**PIP2-3 Aquaporin PIP2-3, Zea mays**

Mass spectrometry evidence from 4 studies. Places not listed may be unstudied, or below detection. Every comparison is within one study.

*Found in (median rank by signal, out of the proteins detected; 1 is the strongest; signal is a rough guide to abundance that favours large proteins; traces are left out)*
root; #200 of 1600 (2 studies, 14 to 390)
leaf; #380 of 1500 (1 study)
root (Zea mays with Herbaspirillum seropedicae); #630 of 1000 (1 study)

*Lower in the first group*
leaves of popcorn maize seedlings of the osmotic-tolerant inbred line 1824-2; PEG osmotic stress vs control in tolerant line: 3-fold (n=3)
leaves of popcorn maize seedlings of the osmotic-sensitive inbred line 1877-3; PEG osmotic stress vs control in sensitive line: 3.5-fold (n=3)
roots of maize seedlings (var. Dekalb 7815) grown in CaCl2 solution; Herbaspirillum seropedicae HRC54 inoculation vs uninoculated: 3.9-fold (n=3)